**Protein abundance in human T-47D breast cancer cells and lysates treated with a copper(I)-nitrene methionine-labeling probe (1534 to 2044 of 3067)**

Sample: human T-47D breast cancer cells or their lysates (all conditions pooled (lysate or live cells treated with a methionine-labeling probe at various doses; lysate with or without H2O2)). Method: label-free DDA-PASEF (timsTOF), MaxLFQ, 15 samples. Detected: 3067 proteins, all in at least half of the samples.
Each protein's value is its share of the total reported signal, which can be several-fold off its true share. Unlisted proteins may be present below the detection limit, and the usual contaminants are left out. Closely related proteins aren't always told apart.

| gene name | amount (ppm) | detected in |
| --- | --- | --- |
| NIBAN1 | 120 | 11/15 |
| PTCD3 | 120 | 15/15 |
| MRPS25 | 120 | 15/15 |
| TIMM10 | 120 | 13/15 |
| NIBAN2 | 120 | 15/15 |
| NUCB1 | 120 | 14/15 |
| ETHE1 | 120 | 10/15 |
| DNAJC7 | 120 | 15/15 |
| PCBD1 | 120 | 15/15 |
| ERLIN1 | 120 | 15/15 |
| LEMD2 | 120 | 11/15 |
| ACIN1 | 120 | 14/15 |
| NDUFB6 | 120 | 14/15 |
| TOMM34 | 120 | 15/15 |
| RPA2 | 120 | 14/15 |
| MPST | 120 | 15/15 |
| ARFGAP1 | 120 | 14/15 |
| POLR2H | 120 | 14/15 |
| SCYL1 | 120 | 15/15 |
| NUP107 | 120 | 15/15 |
| ARPC5L | 120 | 13/15 |
| HEBP1 | 120 | 14/15 |
| RMDN3 | 120 | 15/15 |
| BET1 | 120 | 13/15 |
| PELP1 | 120 | 14/15 |
| PDE12 | 120 | 15/15 |
| DAG1 | 120 | 13/15 |
| SCO1 | 120 | 12/15 |
| SNX1 | 120 | 15/15 |
| TRAPPC3 | 120 | 13/15 |
| LIG3 | 120 | 15/15 |
| PRPF4 | 120 | 15/15 |
| COA3 | 120 | 9/15 |
| DCPS | 120 | 15/15 |
| ACADS | 120 | 15/15 |
| PYM1 | 120 | 15/15 |
| GADD45GIP1 | 120 | 15/15 |
| BCKDK | 120 | 15/15 |
| FKBP10 | 120 | 15/15 |
| SART1 | 120 | 14/15 |
| SMAP | 120 | 11/15 |
| GALM | 120 | 11/15 |
| DCAF7 | 120 | 13/15 |
| LUC7L2 | 120 | 13/15 |
| PSMF1 | 120 | 13/15 |
| MSI2 | 120 | 15/15 |
| FTSJ3 | 120 | 15/15 |
| TBL2 | 120 | 15/15 |
| PPP1CC | 120 | 13/15 |
| EMC1 | 120 | 15/15 |
| TMEM87A | 120 | 11/15 |
| DFFA | 120 | 14/15 |
| TXLNA | 120 | 15/15 |
| CBX5 | 120 | 14/15 |
| SNRPB2 | 120 | 11/15 |
| APPL1 | 120 | 14/15 |
| SRSF5 | 110 | 14/15 |
| GPD2 | 110 | 15/15 |
| IPO9 | 110 | 15/15 |
| RFC2 | 110 | 11/15 |
| NFU1 | 110 | 12/15 |
| SEL1L | 110 | 15/15 |
| P4HA2 | 110 | 15/15 |
| SH3GLB2 | 110 | 15/15 |
| DDX23 | 110 | 15/15 |
| CLUH | 110 | 14/15 |
| CLNS1A | 110 | 12/15 |
| KGD4 | 110 | 11/15 |
| NLN | 110 | 15/15 |
| CMAS | 110 | 14/15 |
| XPOT | 110 | 15/15 |
| CIAPIN1 | 110 | 13/15 |
| SPTBN2 | 110 | 15/15 |
| CPT2 | 110 | 15/15 |
| FAM98A | 110 | 14/15 |
| DRG1 | 110 | 15/15 |
| STUB1 | 110 | 15/15 |
| SF3B6 | 110 | 10/15 |
| AP3B1 | 110 | 15/15 |
| MRPL53 | 110 | 14/15 |
| OXSM | 110 | 15/15 |
| PSMD9 | 110 | 15/15 |
| XPO5 | 110 | 15/15 |
| NUP35 | 110 | 14/15 |
| EIF5B | 110 | 15/15 |
| GALK1 | 110 | 15/15 |
| STXBP2 | 110 | 15/15 |
| OSTF1 | 110 | 11/15 |
| VAMP7 | 110 | 15/15 |
| TPP2 | 110 | 15/15 |
| KPNA1 | 110 | 14/15 |
| SMS | 110 | 14/15 |
| EXOSC3 | 110 | 15/15 |
| PRCP | 110 | 11/15 |
| HCCS | 110 | 15/15 |
| GTPBP4 | 110 | 15/15 |
| STX5 | 110 | 15/15 |
| PICALM | 110 | 15/15 |
| TUBB2A | 110 | 10/15 |
| DBN1 | 110 | 15/15 |
| PKP3 | 110 | 11/15 |
| REXO2 | 110 | 14/15 |
| STT3B | 110 | 15/15 |
| BPNT2 | 110 | 14/15 |
| CD2BP2 | 110 | 15/15 |
| IST1 | 110 | 14/15 |
| PPIL3 | 110 | 15/15 |
| ESRP1 | 110 | 11/15 |
| PLBD2 | 110 | 11/15 |
| PPP1R8 | 110 | 14/15 |
| RAP1GDS1 | 110 | 14/15 |
| TIPRL | 110 | 15/15 |
| MRPL16 | 110 | 14/15 |
| COPS5 | 110 | 15/15 |
| ADAM10 | 110 | 14/15 |
| MSH2 | 110 | 11/15 |
| DHX30 | 110 | 15/15 |
| NCBP1 | 110 | 15/15 |
| PNPO | 110 | 14/15 |
| PPP4C | 110 | 15/15 |
| PPP1R7 | 110 | 15/15 |
| SNX6 | 110 | 15/15 |
| SHMT1 | 110 | 13/15 |
| EHD4 | 110 | 15/15 |
| MRPL48 | 110 | 14/15 |
| MRPS34 | 110 | 15/15 |
| MIA2 | 110 | 14/15 |
| PIN1 | 110 | 14/15 |
| CUL4B | 110 | 15/15 |
| EMC2 | 110 | 14/15 |
| UBTF | 110 | 15/15 |
| CPOX | 110 | 15/15 |
| DERL1 | 110 | 13/15 |
| CUL3 | 110 | 15/15 |
| DDX42 | 110 | 15/15 |
| GSTM2 | 110 | 11/15 |
| TMEM70 | 110 | 12/15 |
| UROD | 110 | 14/15 |
| PTPN11 | 110 | 15/15 |
| GMPPB | 110 | 14/15 |
| NUP98 | 110 | 15/15 |
| UFC1 | 110 | 14/15 |
| ATG3 | 110 | 15/15 |
| TOM1 | 110 | 15/15 |
| PITPNB | 110 | 15/15 |
| LMAN2L | 110 | 14/15 |
| RPS15 | 110 | 12/15 |
| NFS1 | 110 | 15/15 |
| SPCS2 | 110 | 15/15 |
| CNN2 | 110 | 10/15 |
| POFUT1 | 110 | 13/15 |
| MAN2B1 | 110 | 11/15 |
| STAT1 | 110 | 14/15 |
| CPSF3 | 110 | 15/15 |
| LSM12 | 110 | 13/15 |
| COPS6 | 110 | 15/15 |
| UBXN4 | 110 | 15/15 |
| NELFB | 110 | 15/15 |
| MRPL45 | 110 | 15/15 |
| UBQLN4 | 110 | 14/15 |
| EMC3 | 110 | 15/15 |
| SEC16A | 110 | 15/15 |
| PTRHD1 | 110 | 11/15 |
| TUBB6 | 110 | 11/15 |
| ERMP1 | 110 | 15/15 |
| STAT3 | 110 | 15/15 |
| LSM6 | 110 | 12/15 |
| SUPT6H | 110 | 15/15 |
| DNAJC3 | 110 | 15/15 |
| MRPL40 | 110 | 13/15 |
| TP53BP1 | 110 | 15/15 |
| CSK | 110 | 15/15 |
| SEPTIN8 | 110 | 12/15 |
| PARN | 100 | 15/15 |
| NRBP1 | 100 | 12/15 |
| MTARC1 | 100 | 10/15 |
| CLTB | 100 | 11/15 |
| MRPL14 | 100 | 15/15 |
| TSNAX | 100 | 14/15 |
| BZW1 | 100 | 15/15 |
| SLC35B2 | 100 | 13/15 |
| LDHD | 100 | 11/15 |
| MRPS10 | 100 | 13/15 |
| BAG3 | 100 | 15/15 |
| SUPT5H | 100 | 15/15 |
| MTX2 | 100 | 12/15 |
| LANCL1 | 100 | 12/15 |
| NOP2 | 100 | 10/15 |
| LNPK | 100 | 15/15 |
| MRPL17 | 100 | 14/15 |
| STK24 | 100 | 10/15 |
| NDUFB5 | 100 | 10/15 |
| MT-CO1 | 100 | 10/15 |
| KRR1 | 100 | 14/15 |
| RHEB | 100 | 14/15 |
| DNMT1 | 100 | 11/15 |
| LYRM7 | 100 | 13/15 |
| KIFBP | 100 | 15/15 |
| C11orf54 | 100 | 15/15 |
| STRN3 | 100 | 14/15 |
| CTNNBL1 | 100 | 15/15 |
| DDX18 | 100 | 15/15 |
| DNM1L | 100 | 15/15 |
| CNOT1 | 100 | 15/15 |
| CAP2 | 100 | 11/15 |
| SMARCC2 | 100 | 15/15 |
| AP2A2 | 100 | 14/15 |
| DNAJC13 | 100 | 14/15 |
| UBXN7 | 100 | 15/15 |
| DTYMK | 100 | 14/15 |
| TMX2 | 100 | 11/15 |
| CNPY3 | 100 | 11/15 |
| FBXO22 | 100 | 15/15 |
| ISCA2 | 100 | 13/15 |
| SF3A2 | 100 | 15/15 |
| HARS2 | 100 | 11/15 |
| SUPV3L1 | 100 | 15/15 |
| FUCA2 | 100 | 13/15 |
| BCKDHA | 100 | 14/15 |
| PDS5A | 100 | 15/15 |
| CYFIP1 | 100 | 15/15 |
| SYPL1 | 100 | 11/15 |
| WDR11 | 100 | 14/15 |
| ACOT9 | 100 | 14/15 |
| LRPAP1 | 100 | 15/15 |
| WBP11 | 100 | 15/15 |
| LRATD2 | 100 | 14/15 |
| SNRNP40 | 100 | 15/15 |
| PTGFRN | 100 | 13/15 |
| RABGAP1 | 100 | 15/15 |
| SCPEP1 | 100 | 14/15 |
| NUP43 | 100 | 15/15 |
| ARFIP1 | 100 | 15/15 |
| ATP13A1 | 100 | 15/15 |
| TCERG1 | 100 | 15/15 |
| SDF2L1 | 99 | 15/15 |
| PDIA5 | 99 | 15/15 |
| MRPL13 | 99 | 15/15 |
| SAP18 | 99 | 14/15 |
| SYMPK | 99 | 15/15 |
| RBM17 | 99 | 15/15 |
| GOLGB1 | 99 | 15/15 |
| L2HGDH | 99 | 14/15 |
| PRPS1 | 99 | 11/15 |
| KDM1A | 98 | 15/15 |
| GNAI3 | 98 | 15/15 |
| M6PR | 98 | 15/15 |
| NAT10 | 98 | 15/15 |
| SLC35A4 | 98 | 11/15 |
| MRPL41 | 98 | 15/15 |
| PIP4K2C | 98 | 11/15 |
| IDH3B | 98 | 15/15 |
| RABEP1 | 98 | 15/15 |
| DDX50 | 98 | 11/15 |
| AP3D1 | 98 | 15/15 |
| HID1 | 98 | 11/15 |
| COTL1 | 98 | 14/15 |
| ATP6AP1 | 98 | 11/15 |
| NAGA | 97 | 10/15 |
| CFDP1 | 97 | 13/15 |
| PGP | 97 | 13/15 |
| CMBL | 97 | 14/15 |
| NXF1 | 97 | 15/15 |
| PPP6R3 | 97 | 15/15 |
| STX3 | 97 | 11/15 |
| PLPBP | 97 | 12/15 |
| ECPAS | 97 | 13/15 |
| SDHAF2 | 97 | 13/15 |
| GBF1 | 97 | 15/15 |
| GLS | 97 | 15/15 |
| SNX12 | 97 | 12/15 |
| MICOS13 | 97 | 12/15 |
| ALDH5A1 | 96 | 14/15 |
| RHOG | 96 | 15/15 |
| XPNPEP3 | 96 | 15/15 |
| PDS5B | 96 | 15/15 |
| AP3S1 | 96 | 12/15 |
| PTPRF | 96 | 15/15 |
| SHTN1 | 96 | 15/15 |
| RAD23A | 96 | 10/15 |
| ASL | 96 | 11/15 |
| GIPC1 | 95 | 14/15 |
| PRKAG1 | 95 | 15/15 |
| TP53RK | 95 | 15/15 |
| VAC14 | 95 | 14/15 |
| PEPD | 95 | 15/15 |
| MSN | 95 | 8/15 |
| SPCS3 | 95 | 8/15 |
| DCUN1D1 | 95 | 14/15 |
| GNAI2 | 95 | 11/15 |
| PEF1 | 95 | 14/15 |
| RNMT | 95 | 14/15 |
| UNC45A | 95 | 15/15 |
| GDAP1 | 94 | 10/15 |
| MRPS35 | 94 | 15/15 |
| GEMIN5 | 94 | 11/15 |
| SCRIB | 94 | 15/15 |
| ATXN10 | 94 | 15/15 |
| POLDIP3 | 94 | 15/15 |
| EXOSC8 | 94 | 12/15 |
| POLR1C | 94 | 15/15 |
| PBDC1 | 94 | 15/15 |
| POLR2B | 94 | 15/15 |
| DYNC1LI2 | 94 | 15/15 |
| SCAF4 | 94 | 15/15 |
| MYEF2 | 94 | 11/15 |
| NUBP1 | 94 | 12/15 |
| GOLM1 | 94 | 11/15 |
| FAM3C | 94 | 11/15 |
| S100A13 | 94 | 10/15 |
| HMGCL | 94 | 12/15 |
| NAA15 | 93 | 15/15 |
| TOR1B | 93 | 10/15 |
| AP2S1 | 93 | 12/15 |
| PSMG1 | 93 | 14/15 |
| RAD21 | 93 | 15/15 |
| SCRN1 | 93 | 11/15 |
| DHODH | 93 | 11/15 |
| PLOD2 | 93 | 11/15 |
| GLUL | 92 | 10/15 |
| RPL22L1 | 92 | 8/15 |
| CTPS1 | 92 | 15/15 |
| NRAS | 92 | 15/15 |
| THUMPD1 | 92 | 15/15 |
| GOLGA2 | 92 | 15/15 |
| PPAT | 92 | 15/15 |
| HEATR1 | 92 | 11/15 |
| UAP1L1 | 92 | 11/15 |
| VCPIP1 | 92 | 11/15 |
| UBA5 | 92 | 13/15 |
| PPIH | 91 | 15/15 |
| WDR55 | 91 | 13/15 |
| SEC23IP | 91 | 15/15 |
| PRPF31 | 91 | 14/15 |
| FUCA1 | 91 | 11/15 |
| MAP2K1 | 91 | 14/15 |
| DNAJC9 | 91 | 15/15 |
| RAB9A | 91 | 15/15 |
| HYPK | 91 | 15/15 |
| PPIL1 | 91 | 14/15 |
| LEMD3 | 91 | 15/15 |
| IFT25 | 91 | 11/15 |
| STX8 | 91 | 14/15 |
| TARS2 | 90 | 12/15 |
| DSG2 | 90 | 11/15 |
| PAM16 | 90 | 14/15 |
| TPX2 | 90 | 11/15 |
| CDK4 | 90 | 11/15 |
| CLU | 90 | 11/15 |
| NT5DC1 | 90 | 15/15 |
| NCKAP1 | 90 | 15/15 |
| SMU1 | 90 | 15/15 |
| SAMHD1 | 90 | 15/15 |
| RBM3 | 89 | 11/15 |
| PSPH | 89 | 11/15 |
| TP53I11 | 89 | 11/15 |
| MAD2L1 | 89 | 9/15 |
| NUP160 | 89 | 15/15 |
| CAB39L | 89 | 11/15 |
| MTHFD1L | 89 | 14/15 |
| PIGK | 89 | 15/15 |
| PBXIP1 | 89 | 11/15 |
| ARF5 | 89 | 13/15 |
| SEH1L | 89 | 15/15 |
| LYPLAL1 | 89 | 13/15 |
| STAM | 89 | 15/15 |
| TACO1 | 89 | 14/15 |
| NEK9 | 89 | 15/15 |
| PPP2R5D | 89 | 14/15 |
| NUP214 | 89 | 15/15 |
| EMC8 | 89 | 13/15 |
| ZNRD2 | 89 | 13/15 |
| MAIP1 | 89 | 15/15 |
| NUP85 | 88 | 15/15 |
| CALD1 | 88 | 10/15 |
| PMM2 | 88 | 15/15 |
| ATAD1 | 88 | 13/15 |
| RRS1 | 88 | 14/15 |
| PBK | 88 | 10/15 |
| HSPA14 | 88 | 15/15 |
| ELP1 | 88 | 13/15 |
| SLK | 88 | 15/15 |
| NOC3L | 88 | 13/15 |
| ENDOD1 | 88 | 9/15 |
| MRPS26 | 88 | 15/15 |
| IMPA1 | 88 | 13/15 |
| NIF3L1 | 88 | 15/15 |
| CLPB | 88 | 15/15 |
| ELAC2 | 88 | 15/15 |
| UBA6 | 88 | 15/15 |
| GPR89A | 87 | 11/15 |
| GIGYF2 | 87 | 14/15 |
| DDI2 | 87 | 15/15 |
| GRWD1 | 87 | 13/15 |
| CDC73 | 87 | 13/15 |
| ADRM1 | 87 | 12/15 |
| PAF1 | 87 | 15/15 |
| GOLGA3 | 87 | 11/15 |
| CBS | 87 | 8/15 |
| HNRNPLL | 87 | 14/15 |
| DHRS7B | 87 | 15/15 |
| SRI | 87 | 11/15 |
| NAA10 | 87 | 13/15 |
| SARS2 | 87 | 14/15 |
| TRIP13 | 87 | 11/15 |
| PAPSS1 | 87 | 12/15 |
| MRPS28 | 87 | 11/15 |
| ILVBL | 86 | 13/15 |
| TRNT1 | 86 | 15/15 |
| EXOSC7 | 86 | 14/15 |
| MRPS11 | 86 | 14/15 |
| ARFGAP2 | 86 | 14/15 |
| LARS2 | 86 | 15/15 |
| CUL5 | 86 | 15/15 |
| PFAS | 86 | 14/15 |
| STXBP3 | 86 | 14/15 |
| EIF2B1 | 86 | 11/15 |
| XPO7 | 86 | 14/15 |
| MYCBP | 86 | 15/15 |
| DCTN3 | 86 | 15/15 |
| FLOT1 | 85 | 13/15 |
| RP2 | 85 | 9/15 |
| YTHDF2 | 85 | 13/15 |
| MTX1 | 85 | 15/15 |
| NUP37 | 85 | 15/15 |
| TBCE | 85 | 14/15 |
| STRBP | 85 | 15/15 |
| ECT2 | 85 | 10/15 |
| GM2A | 85 | 9/15 |
| BAZ1B | 85 | 15/15 |
| DYNLT1 | 85 | 13/15 |
| ABCB6 | 85 | 14/15 |
| CWF19L1 | 85 | 14/15 |
| GALE | 85 | 11/15 |
| NUP54 | 85 | 15/15 |
| NDUFB8 | 85 | 10/15 |
| ARPC5 | 84 | 13/15 |
| BAX | 84 | 15/15 |
| MRPL23 | 84 | 10/15 |
| CYP51A1 | 84 | 11/15 |
| EXOSC10 | 84 | 15/15 |
| UQCC2 | 84 | 11/15 |
| YME1L1 | 84 | 13/15 |
| ANXA4 | 84 | 11/15 |
| ASPH | 84 | 15/15 |
| BNIP1 | 84 | 13/15 |
| FXR2 | 84 | 13/15 |
| GOSR1 | 84 | 10/15 |
| MTARC2 | 84 | 11/15 |
| SNW1 | 83 | 15/15 |
| ARL2 | 83 | 15/15 |
| VPS45 | 83 | 11/15 |
| TOR1A | 83 | 14/15 |
| SUGP2 | 83 | 15/15 |
| ABCF3 | 83 | 13/15 |
| FAH | 83 | 14/15 |
| NOLC1 | 83 | 10/15 |
| MRPL22 | 83 | 10/15 |
| SURF1 | 83 | 9/15 |
| CSTF1 | 83 | 14/15 |
| ACAA2 | 82 | 15/15 |
| OSGEP | 82 | 13/15 |
| PPP1R12A | 82 | 15/15 |
| WARS2 | 82 | 13/15 |
| TBC1D15 | 82 | 15/15 |
| RELA | 82 | 14/15 |
| DPY30 | 82 | 12/15 |
| CRK | 82 | 14/15 |
| THOC1 | 82 | 14/15 |
| AGFG1 | 82 | 13/15 |
| EXOC5 | 82 | 15/15 |
| MRPL38 | 82 | 11/15 |
| UBFD1 | 82 | 13/15 |
| NDRG3 | 82 | 13/15 |
| AKAP8L | 81 | 13/15 |
| HSDL1 | 81 | 13/15 |
| UBA3 | 81 | 11/15 |
| BAIAP2 | 81 | 13/15 |
| RAB25 | 81 | 11/15 |
| TIMM17B | 81 | 13/15 |
| NUFIP2 | 81 | 14/15 |
| SCYL2 | 81 | 15/15 |
| RANBP3 | 81 | 14/15 |
| RTF1 | 81 | 11/15 |
| MAP1LC3B2 | 81 | 12/15 |
| CCDC43 | 81 | 11/15 |
| ABI1 | 80 | 14/15 |
| RFC5 | 80 | 11/15 |
| CHERP | 80 | 14/15 |
| RAB24 | 80 | 15/15 |
| USP9X | 80 | 15/15 |
| IK | 80 | 14/15 |
| NHLRC2 | 80 | 15/15 |
| LARP4B | 80 | 14/15 |
| MRPS17 | 80 | 9/15 |
| CTPS2 | 80 | 11/15 |
| LEO1 | 80 | 12/15 |
| NAA50 | 80 | 13/15 |
| ATP6V0C | 80 | 11/15 |
| COX15 | 80 | 11/15 |
| CPSF1 | 80 | 14/15 |
| NIT1 | 80 | 11/15 |
| MT-ND4 | 79 | 8/15 |
| ESYT2 | 79 | 15/15 |
| NDRG1 | 79 | 11/15 |
| RRP1B | 79 | 15/15 |
| PPP4R3A | 79 | 15/15 |
| CDK2 | 79 | 11/15 |
| MRPL20 | 79 | 9/15 |
| TUBG1 | 79 | 15/15 |
| HDHD3 | 79 | 14/15 |